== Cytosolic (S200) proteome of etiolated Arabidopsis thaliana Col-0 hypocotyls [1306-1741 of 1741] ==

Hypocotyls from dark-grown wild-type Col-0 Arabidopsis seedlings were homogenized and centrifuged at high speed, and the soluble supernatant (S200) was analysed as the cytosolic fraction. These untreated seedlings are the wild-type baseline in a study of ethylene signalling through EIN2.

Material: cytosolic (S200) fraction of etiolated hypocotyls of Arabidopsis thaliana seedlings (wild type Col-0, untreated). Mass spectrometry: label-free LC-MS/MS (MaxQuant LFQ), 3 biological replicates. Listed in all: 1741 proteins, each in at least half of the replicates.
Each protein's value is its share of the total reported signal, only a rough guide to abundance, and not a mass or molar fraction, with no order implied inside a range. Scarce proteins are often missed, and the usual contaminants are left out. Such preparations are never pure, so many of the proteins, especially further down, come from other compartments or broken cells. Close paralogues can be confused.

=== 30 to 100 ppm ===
symbol,accession,protein
AAE13,Q8H151,Malonate--CoA ligase
ACCT1,Q9FIK7,Acetyl-CoA acetyltransferase 1
ADF1,Q39250,Actin-depolymerizing factor 1
ADG2,P55229,"Glucose-1-phosphate adenylyltransferase large subunit 1, chloroplastic"
AKHSDH2,O81852,"Bifunctional aspartokinase/homoserine dehydrogenase 2, chloroplastic"
ARP7,Q8L4Y5,Actin-related protein 7
At1g06550,Q9SHJ8,3-hydroxyisobutyryl-CoA hydrolase-like protein 5
At1g07040,Q9LMJ7,"2-oxoadipate dioxygenase/decarboxylase, chloroplastic"
At1g15470,AT1G15470,Serine-threonine kinase receptor-associated protein
At1g21680,AT1G21680,DPP6 N-terminal domain-like protein
At1g22410,AT1G22410,Phospho-2-dehydro-3-deoxyheptonate aldolase
At1g22440,Q9SK87,Alcohol dehydrogenase-like 2
At1g24050,AT1G24050,At1g24050/T23E23_11
At1g30470,AT1G30470,SIT4 phosphatase-associated family protein
At1g42480,AT1G42480,TLR4 regulator/MIR-interacting MSAP protein
At1g53070,Q9LNN2,Lectin-like protein At1g53070
At1g66680,AT1G66680,AR401
At1g77670,AT1G77670,At1g77670
AT2G26740.1,AT2G26740.1,
At2g31725,AT2G31725,(thale cress) hypothetical protein
At2g33410,AT2G33410,RRM domain-containing protein
At2g36410,AT2G36410,Expressed protein
At2g37500,Q9ZUR7,"Arginine biosynthesis bifunctional protein ArgJ, chloroplastic"
At2g45300,P05466,"3-phosphoshikimate 1-carboxyvinyltransferase, chloroplastic"
At2g45990,AT2G45990,Ribosomal RNA small subunit methyltransferase G
At3g11400,AT3G11400,Eukaryotic translation initiation factor 3 subunit like protein
At3g13060,AT3G13060,YTH domain-containing family protein
At3g18860,AT3G18860,Transducin family protein / WD-40 repeat family protein
At3g55140,AT3G55140,Pectate lyase
At4g01870,AT4G01870,TolB protein-like protein
At4g12130,Q8L733,"Putative transferase At4g12130, mitochondrial"
At4g13180,AT4G13180,Uncharacterized protein
At4g23500,AT4G23500,Pectin lyase-like superfamily protein
At4g29120,Q9SZE1,"Probable 3-hydroxyisobutyrate dehydrogenase-like 1, mitochondrial"
At4g31810,Q8RXN4,Small ribosomal subunit protein mS47
At4g34215,Q8L9J9,Probable carbohydrate esterase At4g34215
At4g38370,AT4G38370,Phosphoglycerate mutase family protein
AT5G05480.1,AT5G05480.1,
At5g11420/DGR2,Q9LYE7,BIIDXI-like protein At5g11420
At5g11810,AT5G11810,Uncharacterized protein
At5g12240,AT5G12240,Uncharacterized protein
At5g20400,AT5G20400,(thale cress) hypothetical protein
At5g37475,AT5G37475,Eukaryotic translation initiation factor 3 subunit J
At5g57700,AT5G57700,Sialidase domain-containing protein
At5g64430,AT5G64430,At5g64430
BGAL10,Q9FN08,Beta-galactosidase 10
BGLU21,Q9C525,Beta-glucosidase 21
CAO,O22265,"Signal recognition particle 43 kDa protein, chloroplastic"
CCS,Q9LD47,"Copper chaperone for superoxide dismutase, chloroplastic/cytosolic"
CLPB3,Q9LF37,"Chaperone protein ClpB3, chloroplastic"
clpP1,P56772,Chloroplastic ATP-dependent Clp protease proteolytic subunit 1
CLPP2,Q9FN42,"ATP-dependent Clp protease proteolytic subunit 2, mitochondrial"
CLPR4,Q8LB10,"ATP-dependent Clp protease proteolytic subunit-related protein 4, chloroplastic"
CNX1/At5g07340,P29402,Calnexin homolog 1
CSD3,Q9FK60,Superoxide dismutase [Cu-Zn] 3
CYT1/At3g55590,O22287,Mannose-1-phosphate guanylyltransferase 1
DABB1,Q9SYD8,Stress-response A/B barrel domain-containing protein DABB1
DDB1A,Q9M0V3,DNA damage-binding protein 1a
DHS,Q9FI94,Deoxyhypusine synthase
EIF4B3,Q9SZP8,Eukaryotic translation initiation factor 4B3
EMB1467,Q9FGI6,"NADH dehydrogenase [ubiquinone] iron-sulfur protein 1, mitochondrial"
EPSIN1,Q8VY07,Clathrin interactor EPSIN 1
ERD15,Q39096,Protein EARLY RESPONSIVE TO DEHYDRATION 15
FATA,Q42561,"Oleoyl-acyl carrier protein thioesterase 1, chloroplastic"
FOLD4,O65271,"Bifunctional protein FolD 4, chloroplastic"
FTRC,Q9SJ89,"Ferredoxin-thioredoxin reductase catalytic chain, chloroplastic"
FTSH5/FTSH1,Q9FH02,"ATP-dependent zinc metalloprotease FTSH 5, chloroplastic"
GET3A,Q949M9,ATPase GET3A
GLO1,Q9LRR9,Glycolate oxidase 1
GLUTRBP,Q9LU39,"Glutamyl-tRNA reductase-binding protein, chloroplastic"
GRIP,Q8S2T0,Protein GRIP
GRXS16,Q8H7F6,"Bifunctional monothiol glutaredoxin-S16, chloroplastic"
GSTU5,P46421,Glutathione S-transferase U5
GSTZ1,Q9ZVQ3,Glutathione S-transferase Z1
GULLO5,O81030,L-gulonolactone oxidase 5
HGO,Q9ZRA2,"Homogentisate 1,2-dioxygenase"
HINT1,Q8GUN2,Adenylylsulfatase HINT1
HPR,Q9C9W5,"Glycerate dehydrogenase HPR, peroxisomal"
HS1,Q9LUV2,Stress-response A/B barrel domain-containing protein HS1
ILL4,O04373,IAA-amino acid hydrolase ILR1-like 4
IMDH1,Q9FMT1,"3-isopropylmalate dehydrogenase 1, chloroplastic"
JAL20,O80998,Jacalin-related lectin 20
KAB1,O23016,Probable voltage-gated potassium channel subunit beta
LACS4,Q9T0A0,Long chain acyl-CoA synthetase 4
LEA,Q96261,Probable dehydrin LEA
LSM3A,Q9LMN4,Sm-like protein LSM3A
MAP65-1,Q9FLP0,65-kDa microtubule-associated protein 1
Mge2,Q8LB47,"GrpE protein homolog 2, mitochondrial"
MSI2,O22468,WD-40 repeat-containing protein MSI2
NIFU4,Q9LIG6,"NifU-like protein 4, mitochondrial"
NTR1,Q39243,"Thioredoxin reductase 1, mitochondrial"
OPR2,Q8GYB8,12-oxophytodienoate reductase 2
ORP3B,Q9SR33,Oxysterol-binding protein-related protein 3B
P4H4,Q8LAN3,Probable prolyl 4-hydroxylase 4
PAL4,Q9SS45,Phenylalanine ammonia-lyase 4
PAP12,Q38924,Fe(3+)-Zn(2+) purple acid phosphatase 12
PDC2,Q9FFT4,Pyruvate decarboxylase 2
PDIL1-3,Q8VX13,Protein disulfide isomerase-like 1-3
PDX12,Q9ZNR6,Pyridoxal 5'-phosphate synthase-like subunit PDX1.2
PER37,Q9LDN9,Peroxidase 37
PEX7,Q9XF57,Peroxisome biogenesis protein 7
PFD3,P57741,Prefoldin subunit 3
PFK7/PFK3,Q9C5J7,ATP-dependent 6-phosphofructokinase 7
PMD2,Q9SHJ6,Peroxisomal and mitochondrial division factor 2
PMDH2,Q9ZP05,"Malate dehydrogenase 2, peroxisomal"
PME51,Q9LXD9,Probable pectinesterase/pectinesterase inhibitor 51
PNP1,Q8GZQ3,"Polyribonucleotide nucleotidyltransferase 1, chloroplastic"
PPOX1,Q9LTX3,"Pyridoxine/pyridoxamine 5'-phosphate oxidase 1, chloroplastic"
PUR7,P38025,"Phosphoribosylaminoimidazole-succinocarboxamide synthase, chloroplastic"
PUX1,Q9LK22,Plant UBX domain-containing protein 1
RABG3F/RABG3C/RABG3D,Q9LS94,Ras-related protein RABG3f
RACK1C,Q9LV28,Small ribosomal subunit protein RACK1x
RBP47B,Q0WW84,Polyadenylate-binding protein RBP47B
RBSK,A1A6H3,Ribokinase
RGTB1/RGTB2,Q84J75,Geranylgeranyl transferase type-2 subunit beta 1
RH38,Q93ZG7,DEAD-box ATP-dependent RNA helicase 38
RNS2,P42814,Ribonuclease 2
RPL14B/RPL14A,Q9T043,Large ribosomal subunit protein eL14y
RPL18AB/RPL18AD/RPL18A1,P51418,Large ribosomal subunit protein eL20y
RPL36C,Q9LZ57,Large ribosomal subunit protein eL36x
RPL7AA,P49692,Large ribosomal subunit protein eL8z
RPN7,Q93Y35,26S proteasome non-ATPase regulatory subunit 6 homolog
RPS20,Q9ASV6,Small ribosomal subunit protein bS20c
RPS23B/RPS23A,P49201,Small ribosomal subunit protein uS12y
rps3,P56798,Small ribosomal subunit protein uS3c
RPS30A,P49689,Small ribosomal subunit protein eS30z/eS30y/eS30x
S-ACP-DES5/S-ACP-DES1,Q9M879,"Stearoyl-[acyl-carrier-protein] 9-desaturase 5, chloroplastic"
SBP2,Q93WN0,Selenium-binding protein 2
SEC13A,Q9SRI1,Protein transport protein SEC13 homolog A
SVR3,F4K410,"Putative elongation factor TypA-like SVR3, chloroplastic"
SYNO,O48593,"Asparagine--tRNA ligase, chloroplastic/mitochondrial"
TAT,Q9LVY1,Tyrosine aminotransferase
TENA_E,Q9ASY9,Bifunctional TENA-E protein
TMK3,Q9SIT1,Receptor-like kinase TMK3
TUBB8,P29516,Tubulin beta-8 chain
UBP14,Q8L6Y1,Ubiquitin carboxyl-terminal hydrolase 14
UPP,Q9M336,"Uracil phosphoribosyltransferase, chloroplastic"
VCS/VCR,Q9LTT8,Enhancer of mRNA-decapping protein 4
VLN3,O81645,Villin-3
WHY1,Q9M9S3,"Single-stranded DNA-binding protein WHY1, chloroplastic"

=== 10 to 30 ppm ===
gene_name,accession,description
2ODDC23.1,Q84MB6,Homoarginine-6-hydroxylase 2-ODD-C23.1
ABCI8,Q9ZS97,"Iron-sulfur cluster assembly SufBD family protein ABCI8, chloroplastic"
ACR11,Q9FZ47,ACT domain-containing protein ACR11
ADK,Q9ZUU1,"Adenylate kinase 1, chloroplastic"
AE7,Q9C9G6,Protein AE7
AGD2,Q84M96,Probable aldo-keto reductase 2
AGD9,Q9FIQ0,Probable ADP-ribosylation factor GTPase-activating protein AGD9
AHASS2,Q9FFF4,"Acetolactate synthase small subunit 2, chloroplastic"
AKR4C11,Q9M338,Aldo-keto reductase family 4 member C11
AL6/AL7,Q8S8M9,PHD finger protein ALFIN-LIKE 6
ALDH2B7,Q8S528,"Aldehyde dehydrogenase family 2 member B7, mitochondrial"
APL3,P55231,"Glucose-1-phosphate adenylyltransferase large subunit 3, chloroplastic"
APS2,Q43870,ATP sulfurylase 2
APS4,Q9S7D8,"ATP sulfurylase 4, chloroplastic"
ARA1,O23461,L-arabinokinase
ASD1,Q9SG80,Alpha-L-arabinofuranosidase 1
ASP4,P46646,"Aspartate aminotransferase, cytoplasmic isozyme 2"
At1g05350,O23034,Ubiquitin-like modifier-activating enzyme 5
At1g11360,AT1G11360,UspA domain-containing protein
At1g13690,AT1G13690,(thale cress) hypothetical protein
At1g18070,AT1G18070,T10F20.8 protein
AT1G20225.1,AT1G20225.1,
At1g20760,AT1G20760,Uncharacterized protein At1g20760
At1g21065,AT1G21065,Uncharacterized protein At1g21065
At1g27150,AT1G27150,T7N9.21
At1g28350,F4HWL4,"Tyrosine--tRNA ligase 2, cytoplasmic"
At1g29040,AT1G29040,50S ribosomal protein L34
At1g33680,AT1G33680,KH domain-containing protein
At1g52360,Q9C827,Coatomer subunit beta'-2
AT1G56050.1,AT1G56050.1,
At1g59960,AT1G59960,NADP-dependent oxidoreductase domain-containing protein
At1g61900,Q8GUI4,Uncharacterized GPI-anchored protein At1g61900
At1g62780,AT1G62780,"Dimethylallyl, adenosine tRNA methylthiotransferase"
At1g77060,O49290,"Carboxyvinyl-carboxyphosphonate phosphorylmutase, chloroplastic"
At1g78260,AT1G78260,RNA-binding (RRM/RBD/RNP motifs) family protein
At2g01190,AT2G01190,AT2G01190 protein
At2g03430,AT2G03430,Putative ankyrin
At2g05830,Q9ZUG4,Methylthioribose-1-phosphate isomerase
At2g21270,AT2G21270,(thale cress) hypothetical protein
At2g22400,AT2G22400,Uncharacterized protein At2g22400
At2g24580,Q9SJA7,Probable sarcosine oxidase
At2g34560,AT2G34560,(thale cress) hypothetical protein
At2g35010,O64764,"Thioredoxin O1, mitochondrial"
At2g35820,AT2G35820,Uncharacterized protein At2g35820
At2g35900,AT2G35900,Mal d 1-associated protein
At2g37020,AT2G37020,Translin family protein
At2g42560,AT2G42560,Seed maturation protein
At2g43945,AT2G43945,Cysteine sulfinate desulfinase/cysteine desulfurase and related enzymes
At2g44050,O80575,"6,7-dimethyl-8-ribityllumazine synthase, chloroplastic"
At3g02200,AT3G02200,Eukaryotic translation initiation factor 3 subunit M
At3g03320,AT3G03320,ASCH domain-containing protein
At3g04600,Q9SR15,"Tryptophan--tRNA ligase, cytoplasmic"
At3g08740,AT3G08740,Elongation factor P (EF-P) family protein
At3g09350,AT3G09350,Fes1A
At3g11710,Q9ZPI1,"Lysine--tRNA ligase, cytoplasmic"
At3g13860,Q93ZM7,"Chaperonin CPN60-like 2, mitochondrial"
At3g14920,AT3G14920,Peptide N-acetyl-beta-D-glucosaminyl asparaginase amidase A N-terminal domain-containing protein
At3g18940,AT3G18940,Uncharacterized protein At3g18940
At3g20370,AT3G20370,TRAF-like family protein
At3g26380,AT3G26380,Alpha-galactosidase
At3g29185,AT3G29185,Uncharacterized protein At3g29185
At3g56130,AT3G56130,Lipoyl-binding domain-containing protein
At3g57050,P53780,"Cystathionine beta-lyase, chloroplastic"
At3g57790,AT3G57790,Pectin lyase-like superfamily protein
At3g62730,AT3G62730,Desiccation-like protein
At4g02580,O22769,"NADH dehydrogenase [ubiquinone] flavoprotein 2, mitochondrial"
At4g14342/At3g23325,P58728,Uncharacterized protein At4g14342
At4g15390,AT4G15390,HSR201 like protein
At4g17470,AT4G17470,Alpha/beta-Hydrolases superfamily protein
At4g18440,AT4G18440,Adenylosuccinate lyase
AT4G21445.1,AT4G21445.1,
At4g23560,Q9SUS0,Endoglucanase 20
At4g33540,AT4G33540,Metallo-beta-lactamase family protein
At4g37210,AT4G37210,Tetratricopeptide SHNi-TPR domain-containing protein
At4g39150,AT4G39150,AT4g39150/T22F8_50
At4g39970,Q680K2,Haloacid dehalogenase-like hydrolase domain-containing protein At4g39970
At5g05010,Q93Y22,Coatomer subunit delta
At5g07870,AT5G07870,HXXXD-type acyl-transferase family protein
At5g08530,Q9FNN5,"NADH dehydrogenase [ubiquinone] flavoprotein 1, mitochondrial"
At5g12320,AT5G12320,(thale cress) hypothetical protein
At5g16590,Q9FMD7,Probable inactive receptor kinase At5g16590
At5g19150,Q94AF2,ATP-dependent (S)-NAD(P)H-hydrate dehydratase
At5g22580,Q9FK81,Stress-response A/B barrel domain-containing protein At5g22580
At5g24260,AT5G24260,At5g24260
AT5G25780.1,AT5G25780.1,
At5g37340,AT5G37340,Uncharacterized protein At5g37340
At5g39080,AT5G39080,Uncharacterized protein
At5g42770,AT5G42770,(thale cress) hypothetical protein
At5g44720,AT5G44720,(thale cress) hypothetical protein
At5g53620,AT5G53620,DUF7725 domain-containing protein
At5g65860,AT5G65860,Protein arginine N-methyltransferase 2
ATP1,Q9LU63,"Probable pterin-4-alpha-carbinolamine dehydratase, chloroplastic"
ATPC,Q96250,"ATP synthase subunit gamma, mitochondrial"
B''GAMMA/B''BETA,Q8VZQ4,Probable serine/threonine protein phosphatase 2A regulatory subunit B''gamma
BAM2,O65258,"Beta-amylase 2, chloroplastic"
BBR,Q9LT17,E3 ubiquitin ligase BIG BROTHER-related
BCAT6,Q9LPM9,Branched-chain-amino-acid aminotransferase 6
BGLU26,O64883,"Beta-glucosidase 26, peroxisomal"
BSL1,Q8L7U5,Serine/threonine-protein phosphatase BSL1
BXL2,Q94KD8,Probable beta-D-xylosidase 2
CATHB2,Q93VC9,Cathepsin B-like protease 2
CHC2,Q0WLB5,Clathrin heavy chain 2
CHY1,Q9LKJ1,3-hydroxyisobutyryl-CoA hydrolase 1
CKA3/CKA1/CKA2/…,O64817,Casein kinase II subunit alpha-3
CKS1,O23249,Cyclin-dependent kinases regulatory subunit 1
CLPT1,Q93WL3,"ATP-dependent Clp protease ATP-binding subunit CLPT1, chloroplastic"
CML43,Q9FI19,Probable calcium-binding protein CML43
CRSP,Q9LNU1,CO(2)-response secreted protease
CRWN4/BCAT5,Q9FLH0,Protein CROWDED NUCLEI 4
CSP41B,Q9SA52,"Chloroplast stem-loop binding protein of 41 kDa b, chloroplastic"
CYP22,Q9ZVJ4,Peptidyl-prolyl cis-trans isomerase CYP22
CYTB5-E,Q42342,Cytochrome b5 isoform E
DAAT,Q8L493,"D-amino-acid transaminase, chloroplastic"
DHS1,P29976,"Phospho-2-dehydro-3-deoxyheptonate aldolase 1, chloroplastic"
DIR14,Q9T019,Dirigent protein 14
DIR6,Q9SUQ8,Dirigent protein 6
DRT101,P57750,Phosphoacetylglucosamine mutase
DSK2A,Q9SII9,Ubiquitin domain-containing protein DSK2a
DWA2,Q6NPN9,WD repeat-containing protein DWA2
EMB2768,Q9M876,"Tyrosine--tRNA ligase, chloroplastic/mitochondrial"
ESM1,Q9LJG3,GDSL esterase/lipase ESM1
ETFA,Q9C6I6,"Electron transfer flavoprotein subunit alpha, mitochondrial"
EXLA1,Q9LZT4,Expansin-like A1
F3H,Q9S818,"Naringenin,2-oxoglutarate 3-dioxygenase"
FER4,Q9S756,"Ferritin-4, chloroplastic"
FIP37,Q9ZSZ8,FKBP12-interacting protein of 37 kDa
FLA18,Q93W32,Fasciclin-like arabinogalactan protein 18
FLK,Q9SR13,Flowering locus K homology domain
G6PD5,Q9LK23,"Glucose-6-phosphate 1-dehydrogenase 5, cytoplasmic"
GAPA2,Q9LPW0,"Glyceraldehyde-3-phosphate dehydrogenase GAPA2, chloroplastic"
GAPCP2,Q5E924,"Glyceraldehyde-3-phosphate dehydrogenase GAPCP2, chloroplastic"
GASA7,O82328,Gibberellin-regulated protein 7
GC6,B0F9L4,Golgin candidate 6
GGAT1,Q9LR30,Glutamate--glyoxylate aminotransferase 1
GGH2,O65355,Gamma-glutamyl hydrolase 2
GH3.6/GH3.5,Q9LSQ4,Indole-3-acetic acid-amido synthetase GH3.6
GLL22,Q1H583,GDSL esterase/lipase 22
GSTL3,Q9LZ06,Glutathione S-transferase L3
GSTU16,Q9XIF8,Glutathione S-transferase U16
GWD1,Q9SAC6,"Alpha-glucan water dikinase 1, chloroplastic"
HAT,Q9M2N5,Zinc finger BED domain-containing protein DAYSLEEPER
HCF136,O82660,"Photosystem II stability/assembly factor HCF136, chloroplastic"
HDT2,Q56WH4,Histone deacetylase HDT2
HLB1,Q9FHY8,Protein HLB1
HNL,Q9LFT6,Alpha-hydroxynitrile lyase
HO1,O48782,"Heme oxygenase 1, chloroplastic"
HSP70-16,Q9SAB1,Heat shock 70 kDa protein 16
HSP70-2/HSP70-18,P22954,Heat shock 70 kDa protein 2
IBI1,Q9M084,"Aspartate--tRNA ligase 2, cytoplasmic"
IGPS,P49572,"Indole-3-glycerol phosphate synthase, chloroplastic"
ILR1,P54968,IAA-amino acid hydrolase ILR1
IMPA1,Q96321,Importin subunit alpha-1
IMPA4/IMPA3,O80480,Importin subunit alpha-4
IMPL1,Q94F00,"Phosphatase IMPL1, chloroplastic"
IPS1,P42801,Inositol-3-phosphate synthase isozyme 1
ISPF,Q9CAK8,"2-C-methyl-D-erythritol 2,4-cyclodiphosphate synthase, chloroplastic"
LESV,Q5EAH9,"Protein LIKE EARLY STARVATION, chloroplastic"
LIGB,Q949R4,Extradiol ring-cleavage dioxygenase
LON1,P93655,"Lon protease homolog 1, mitochondrial"
LTPG11,Q9ZQI8,Non-specific lipid transfer protein GPI-anchored 11
MES1,Q8S8S9,Methylesterase 1
MET1,Q94BS2,"Protein MET1, chloroplastic"
MGL,Q9SGU9,Methionine gamma-lyase
MIF3,Q2Q493,Mini zinc finger protein 3
MOCS2,O22827,Molybdopterin synthase catalytic subunit
MORF8,Q9LKA5,"Multiple organellar RNA editing factor 8, chloroplastic/mitochondrial"
MPK6,Q39026,Mitogen-activated protein kinase 6
MPPalpha1,Q9ZU25,"Probable mitochondrial-processing peptidase subunit alpha-1, mitochondrial"
MSBP1/MSBP2,Q9XFM6,Membrane steroid-binding protein 1
MSI3,O22469,WD-40 repeat-containing protein MSI3
NAPRT1/NAPRT2,Q8RWM2,Nicotinate phosphoribosyltransferase 1
NCA1,Q9M2V1,Protein NCA1
NFYC9/NFYC3,Q8L4B2,Nuclear transcription factor Y subunit C-9
NIC1,Q8S8F9,Nicotinamidase 1
NUCL1,Q9FVQ1,Nucleolin 1
OBAP2C,Q9C7N3,Oil body-associated protein 2C
ORP3C,Q93Y40,Oxysterol-binding protein-related protein 3C
OVA2,Q8RXK8,"Isoleucine--tRNA ligase, chloroplastic/mitochondrial"
P5CSB,P54888,Delta-1-pyrroline-5-carboxylate synthase B
P67,Q8GWE0,"Pentatricopeptide repeat-containing protein At4g16390, chloroplastic"
PAE3,O80731,Pectin acetylesterase 3
PAI2/PAI1,Q42527,"N-(5'-phosphoribosyl)anthranilate isomerase 2, chloroplastic"
PAP2,Q9LMG7,Probable inactive purple acid phosphatase 2
PAP3,Q8H129,Purple acid phosphatase 3
PAP6,Q9LW57,"Plastid-lipid-associated protein 6, chloroplastic"
PAT1,Q0WPK4,Protein PAT1 homolog
PATL2,Q56ZI2,Patellin-2
PBP2,O04313,PYK10-binding protein 2
PDIL1-6/PDIL1-5,Q66GQ3,Protein disulfide isomerase-like 1-6
PER53,Q42578,Peroxidase 53
PFP-ALPHA2,Q9C9K3,Pyrophosphate--fructose 6-phosphate 1-phosphotransferase subunit alpha 2
PMD1,Q9LXR8,Peroxisomal and mitochondrial division factor 1
PME32,Q9LXK7,Probable pectinesterase/pectinesterase inhibitor 32
PMRT15,Q8GWT4,Protein arginine N-methyltransferase 1.5
PP2AB1,Q38821,Serine/threonine protein phosphatase 2A 55 kDa regulatory subunit B alpha isoform
PPA2,P21216,Soluble inorganic pyrophosphatase 2
PRA1B4,O80915,PRA1 family protein B4
PRMT11,Q9SU94,Protein arginine N-methyltransferase 1.1
PRMT14,A3KPF2,Probable histone-arginine methyltransferase 1.4
PRP39-1,Q93ZR3,Pre-mRNA-processing factor 39-1
PUB1,Q9LF41,Probable ubiquitin conjugation factor E4
PUR5,Q05728,"Phosphoribosylformylglycinamidine cyclo-ligase, chloroplastic"
PUX13,Q9C5G7,Plant UBX domain-containing protein 13
PUX3,Q9SUG6,Plant UBX domain-containing protein 3
PUX4,Q8RWU7,Plant UBX domain-containing protein 4
RAD23B,Q84L33,Ubiquitin receptor RAD23b
RANGAP1,Q9LE82,RAN GTPase-activating protein 1
RCCR,Q8LDU4,"Red chlorophyll catabolite reductase, chloroplastic"
RH3,Q8L7S8,"DEAD-box ATP-dependent RNA helicase 3, chloroplastic"
RNP1,Q8W034,Heterogeneous nuclear ribonucleoprotein 1
RPL21E/RPL21A,Q9FDZ9,Large ribosomal subunit protein eL21x/eL21w
RPL27AB,Q9LR33,Large ribosomal subunit protein uL15y
RPL32B,Q9FHG2,Large ribosomal subunit protein eL32y
RPL4,O50061,Large ribosomal subunit protein uL4c
RPN6,Q9LP45,26S proteasome non-ATPase regulatory subunit 11 homolog
RPS10B,Q9FFS8,Small ribosomal subunit protein eS10y
RPS7A,Q9C514,Small ribosomal subunit protein eS7z
RUB2/RUB1/UBQ3,Q8RUC6,Ubiquitin-NEDD8-like protein RUB2
RZ1C,Q8RWN5,Glycine-rich RNA-binding protein RZ1C
SAR1A/SAR1B,O04834,Small COPII coat GTPase SAR1A
SBE2.2,Q9LZS3,"1,4-alpha-glucan-branching enzyme 2-2, chloroplastic/amyloplastic"
SBTI1.1,Q84WS0,Subtilisin-like protease SBT1.1
SCPL48,Q56WF8,Serine carboxypeptidase-like 48
SCPL9,O64811,Serine carboxypeptidase-like 9
SEC23E,Q9LUG1,Protein transport protein SEC23 E
SEC23F,Q8VXX0,Protein transport protein SEC23 F
SMP1,Q9LE44,SEED MATURATION PROTEIN 1
SPS1,Q94BT0,Sucrose-phosphate synthase 1
SR34A,A2RVS6,Serine/arginine-rich splicing factor SR34A
SRK2B/SRK2A,Q9C958,Serine/threonine-protein kinase SRK2B
SRP9,Q9SMU7,Signal recognition particle 9 kDa protein
SS1,Q9FNF2,"Starch synthase 1, chloroplastic/amyloplastic"
STR2,Q24JL3,Thiosulfate/3-mercaptopyruvate sulfurtransferase 2
SUFE1,Q84W65,"SufE-like protein 1, chloroplastic/mitochondrial"
SUS3,Q9M111,Sucrose synthase 3
TAA1,Q9S7N2,L-tryptophan--pyruvate aminotransferase 1
THF1,Q9SKT0,"Protein THYLAKOID FORMATION 1, chloroplastic"
THI1,Q38814,"Thiamine thiazole synthase, chloroplastic"
TIF3E1,Q9C5Z3,Eukaryotic translation initiation factor 3 subunit E
TIF3H1,Q9C5Z2,Eukaryotic translation initiation factor 3 subunit H
TIF3K1,Q9SZA3,Eukaryotic translation initiation factor 3 subunit K
TIM8,Q9XGY4,Mitochondrial import inner membrane translocase subunit TIM8
TIM9,Q9XGX9,Mitochondrial import inner membrane translocase subunit TIM9
TIP41L,Q8VXY4,TIP41-like protein
TRM112A/TRM112B,Q8LFJ5,Multifunctional methyltransferase subunit TRM112 homolog A
UBA2,P92974,Ubiquitin-activating enzyme E1 2
UBP1C,Q9LJH8,Oligouridylate-binding protein 1C
UGE5,Q9SN58,UDP-glucose 4-epimerase 5
UGT76B1,Q9C768,UDP-glycosyltransferase 76B1
UREG,O64700,Urease accessory protein G
VPS29,Q9STT2,Vacuolar protein sorting-associated protein 29
VPS32.1,O82197,Vacuolar protein sorting-associated protein 32 homolog 1
WPP1,Q9FMH6,WPP domain-containing protein 1
XCP1,O65493,Cysteine protease XCP1
XTH4,Q39099,Xyloglucan endotransglucosylase/hydrolase protein 4
YCF54,Q9LVM3,"Protein YCF54, chloroplastic"

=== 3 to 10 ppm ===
gene_name,accession,protein_name
At1g02150,Q8LPS6,Pentatricopeptide repeat-containing protein At1g02150
At1g03030,AT1G03030,(thale cress) hypothetical protein
At1g05720,AT1G05720,Selenoprotein F
At1g31160,AT1G31160,HINT 2
At1g69250,AT1G69250,Uncharacterized protein
At1g71750,AT1G71750,Hypoxanthine phosphoribosyltransferase
At2g18990,O64628,Thioredoxin domain-containing protein 9 homolog
At3g45770,Q8LCU7,"Enoyl-[acyl-carrier-protein] reductase, mitochondrial"
At4g15520,AT4G15520,tRNA/rRNA methyltransferase SpoU type domain-containing protein
At4g29490,AT4G29490,Xaa-Pro dipeptidase
At4g36680,Q9M065,Small ribosomal subunit protein mL103 (rPPR7)
At5g16040,AT5G16040,At5g16040
At5g21060,AT5G21060,Homoserine dehydrogenase
At5g40190,AT5G40190,RNA ligase/cyclic nucleotide phosphodiesterase family protein
At5g51830,Q9FLH8,Probable fructokinase-7
At5g58090,Q93Z08,"Glucan endo-1,3-beta-glucosidase 6"
At5g65750,AT5G65750,"2-oxoglutarate dehydrogenase, E1 component"
BIG3,Q9LPC5,Brefeldin A-inhibited guanine nucleotide-exchange protein 3
DEGP2,O82261,"Protease Do-like 2, chloroplastic"
DRP2B/DRP2A,Q9LQ55,Dynamin-2B
ENODL15,Q9SZ51,Early nodulin-like protein 15
FLR1,Q9LH52,Leucine-rich repeat protein FLOR 1
FMOGS-OX5,A8MRX0,Flavin-containing monooxygenase FMO GS-OX5
HAG2,Q9FJT8,Histone acetyltransferase type B catalytic subunit
LYSA1,Q949X7,"Diaminopimelate decarboxylase 1, chloroplastic"
MAP1B,Q9FV52,"Methionine aminopeptidase 1B, chloroplastic"
MPK4/MPK11,Q39024,Mitogen-activated protein kinase 4
NLP2,Q94JV5,"Deaminated glutathione amidase, chloroplastic/cytosolic"
OTU1,Q8LG98,OVARIAN TUMOR DOMAIN-containing deubiquitinating enzyme 1
OVA1,Q9M2T9,"Methionine--tRNA ligase, chloroplastic/mitochondrial"
OVA7,Q8RWT8,"Serine--tRNA ligase, chloroplastic/mitochondrial"
PAE12,Q9SFF6,Pectin acetylesterase 12
PYRD,Q8GWP5,"Riboflavin biosynthesis protein PYRD, chloroplastic"
RPN3B,Q9LQR8,26S proteasome non-ATPase regulatory subunit 3 homolog B
rps7-A,P61841,Small ribosomal subunit protein uS7cz/uS7cy
RS2Z32/RS2Z33,Q9FYB7,Serine/arginine-rich splicing factor RS2Z32
SPMS,Q94BN2,Spermine synthase
TOPP1,P30366,Serine/threonine-protein phosphatase PP1 isozyme 1
UGT73B1,Q8VZE9,UDP-glycosyltransferase 73B1
VHA-H,Q9LX65,V-type proton ATPase subunit H